Title: Vps45, Vacuolar protein sorting-associated protein 45, Rattus norvegicus

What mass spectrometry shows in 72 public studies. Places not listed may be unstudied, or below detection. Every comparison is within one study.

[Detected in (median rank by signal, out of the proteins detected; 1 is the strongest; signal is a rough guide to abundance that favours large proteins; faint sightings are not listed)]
prostate [no. 670 of 3900 (1 study)]
cultured neuronal cells [no. 880 of 6300 (1 study)]
neurointermediate lobe of pituitary [no. 1000 of 7400 (2 studies, 990 to 1000)]
INS-1E cells [no. 1500 of 10000 (1 study)]
lateral septum [no. 1000 of 3800 (1 study)]
left atrium [no. 1300 of 5600 (1 study)]
right atrium [no. 1400 of 5700 (1 study)]
medial amygdala [no. 1200 of 4500 (1 study)]
cortical neurons [no. 1100 of 3300 (2 studies, 930 to 1200)]
medial prefrontal cortex [no. 1400 of 4500 (1 study)]
frontal cortex [no. 1600 of 5800 (2 studies, 1400 to 1800)]
left ventricle [no. 1600 of 5400 (1 study)]
right ventricle [no. 1600 of 5300 (1 study)]
cardiomyocytes [no. 1500 of 4200 (2 studies, 1300 to 1600)]
cerebellum molecular layer [no. 1600 of 5100 (1 study)]
hippocampus [no. 1500 of 4600 (8 studies, middle half 1400 to 1700)]
spinal cord [no. 1700 of 5500 (4 studies, 130 to 2000)]
neocortex [no. 1400 of 3300 (1 study)]
primitive heart tube [no. 2000 of 7100 (1 study)]
glomerulus [no. 2000 of 6200 (1 study)]
NR8383 cells [no. 1600 of 3700 (2 studies, 880 to 2300)]
lung [no. 1900 of 5100 (3 studies, 1400 to 2700)]
cardiomyocyte-neuron co-culture [no. 1300 of 2500 (1 study)]
brain [no. 1500 of 3300 (8 studies, middle half 1200 to 1900)]
spinal dorsal horn [no. 1100 of 1700 (1 study)]
cerebellar white matter [no. 1900 of 4900 (1 study)]
nucleus accumbens [no. 2100 of 5900 (2 studies, 1800 to 2400)]
PC12 cells [no. 1400 of 2700 (2 studies, 900 to 1900)]
heart primordium [no. 2300 of 7200 (1 study)]
kidney tubules [no. 2200 of 5900 (1 study)]
bone marrow mesenchymal stromal cells [no. 2400 of 7300 (1 study)]
cardiac fibroblasts [no. 1500 of 2800 (1 study)]
trigeminal ganglion [no. 2100 of 4800 (1 study)]
cochlea [no. 1400 of 2000 (1 study)]
cerebral cortex [no. 2000 of 3900 (1 study)]
kidney [no. 2600 of 6200 (4 studies, 1700 to 3800)]
spleen [no. 1700 of 2600 (1 study)]
Sertoli cells [no. 2200 of 4400 (1 study)]
submandibular gland [no. 2300 of 4700 (1 study)]
INS-1 832/13 cells [no. 2000 of 3200 (1 study)]
INS-1 cells [no. 2500 of 5000 (1 study)]
heart left ventricle [no. 2200 of 3900 (1 study)]
testis [no. 1900 of 2900 (1 study)]
heart [no. 2500 of 4600 (5 studies, 1600 to 2900)]
R28 cells [no. 2500 of 4200 (1 study)]
atrial cardiomyocytes [no. 2600 of 4400 (1 study)]
thymus [no. 2600 of 3800 (1 study)]
liver [no. 3000 of 4600 (3 studies, 2400 to 3200)]
spermatocytes [no. 3000 of 4300 (1 study)]

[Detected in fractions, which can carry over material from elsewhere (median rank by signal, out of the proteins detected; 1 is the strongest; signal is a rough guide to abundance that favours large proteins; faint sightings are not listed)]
brain, synaptic vesicles [no. 350 of 2300 (2 studies, 320 to 380)]
prefrontal cortex, synaptosomes [no. 360 of 1800 (1 study)]
cultured neurons, membranes [no. 440 of 2300 (1 study)]
hippocampus, synaptosomes [no. 510 of 2100 (1 study)]
PC12 cells, culture medium [no. 490 of 1900 (1 study)]
INS-1E cells, membranes [no. 1300 of 9300 (1 study)]
INS-1E cells, cytoplasm [no. 1300 of 6800 (1 study)]
hippocampus, synaptoneurosomes [no. 1100 of 3800 (1 study)]
frontal cortex, synaptosomes [no. 1500 of 6700 (1 study)]
INS-1E cells, nucleus [no. 2300 of 9300 (1 study)]

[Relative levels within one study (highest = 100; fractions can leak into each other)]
brain 100, skeletal muscle 48, lung 43, heart 38, down to testis 25
fractions of INS-1E cells: cytoplasm 100, membranes 87, whole 76, nucleus 47

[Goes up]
membrane-enriched fraction of rat L6 myoblast cell line differentiated into myotubes; 7-day myotubes vs undifferentiated myoblasts: 1.4-fold (n=3)

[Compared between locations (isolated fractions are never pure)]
Rattus norvegicus brain; synaptic vesicle fraction vs synaptosome fraction: 4.5-fold higher (n=3)
Rattus norvegicus; brain vs liver: quantified only in brain (n=3)
Rattus norvegicus INS-1E cells; nucleus vs total lysate: 1.7-fold lower (n=3)
Rattus norvegicus; liver vs brain: 4.3-fold lower (n=8, technical repeats)